# Solute carrier family 3 member 2 (SLC3A2) in Chlorocebus sabaeus

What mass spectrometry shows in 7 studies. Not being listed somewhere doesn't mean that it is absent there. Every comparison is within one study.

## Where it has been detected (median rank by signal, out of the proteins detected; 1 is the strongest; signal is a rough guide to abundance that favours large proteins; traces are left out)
* COS-7 cells: #550 of 7900 (1 study)
* Vero E6 cells (Chlorocebus sabaeus with Severe acute respiratory syndrome coronavirus 2): #310 of 2000 (6 studies, 68 to 1000)
* Vero E6 cells: #1000 of 5100 (2 studies, 100 to 2000)